**Effect of anisomelic acid on HPV16 E7 co-immunoprecipitates from human normal oral keratinocytes**

Human normal oral keratinocytes expressing the HPV16 E7 oncoprotein were treated with anisomelic acid or left untreated, and E7 was then immunoprecipitated and its co-purifying proteins identified by label-free mass spectrometry. Anisomelic acid is a plant-derived diterpenoid that has been reported to reduce E7 protein levels in HPV-positive cancer cells. This comparison asks which E7-associated proteins are lost from the pull-down after treatment.

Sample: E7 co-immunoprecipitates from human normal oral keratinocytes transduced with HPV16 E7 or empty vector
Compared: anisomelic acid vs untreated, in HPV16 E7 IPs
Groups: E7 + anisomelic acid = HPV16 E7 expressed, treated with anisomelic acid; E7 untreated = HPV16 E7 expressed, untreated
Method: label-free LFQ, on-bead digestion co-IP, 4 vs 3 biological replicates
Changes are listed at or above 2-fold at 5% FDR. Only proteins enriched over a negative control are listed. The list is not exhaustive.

Of 1012 proteins compared, none was higher and 2 lower in “E7 + anisomelic acid” than in “E7 untreated”.

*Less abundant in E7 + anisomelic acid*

| Symbol | Protein name | Factor | Replicates agreeing |
| --- | --- | --- | --- |
| CIT | Citron Rho-interacting kinase | 3.4-fold | 4/4 |
| H1-5 | Histone H1.5 | 2-fold | 4/4 |

Both proteins that drop after treatment, citron kinase and linker histone H1.5, are also enriched in E7 pull-downs compared with empty-vector controls, so their loss fits a reduction in E7-bound material. If the drug also lowers E7 itself in these cells, as reported in HPV-positive cancer cells, a smaller amount of bait may explain these decreases rather than a specific disruption of binding.